# PF3D7_0805600, PAP2-like protein, putative in Plasmodium falciparum

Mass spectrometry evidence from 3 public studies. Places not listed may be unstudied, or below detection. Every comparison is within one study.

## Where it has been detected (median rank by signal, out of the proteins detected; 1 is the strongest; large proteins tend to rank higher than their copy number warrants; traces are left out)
* asexual blood stage (Plasmodium falciparum with Homo sapiens)	rank 2200 of 5900 (1 study)
* cultured cells	rank 2400 of 3900 (2 studies, 2400 to 2500)

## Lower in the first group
* DPL deletion vs wild type, day 9 — Plasmodium falciparum IGP2 gametocytes in cultured human red blood cells — 1.6-fold (n=4)